MELTF Ovotransferrin in Gallus gallus

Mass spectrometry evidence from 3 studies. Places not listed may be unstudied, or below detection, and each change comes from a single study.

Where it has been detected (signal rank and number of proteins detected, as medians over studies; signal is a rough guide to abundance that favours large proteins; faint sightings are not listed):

* liver | rank 2100 of 3300 (2 studies, 820 to 3300)

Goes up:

* chondrogenic micromass cultures from chicken embryonic limb bud chondroprogenitor cells; day 15 vs day 1 of chondrogenic culture: quantified only in Day 15 (n=3)
* chondrogenic micromass cultures from chicken embryonic limb bud chondroprogenitor cells; day 6 vs day 1 of chondrogenic culture: quantified only in Day 6 (n=3)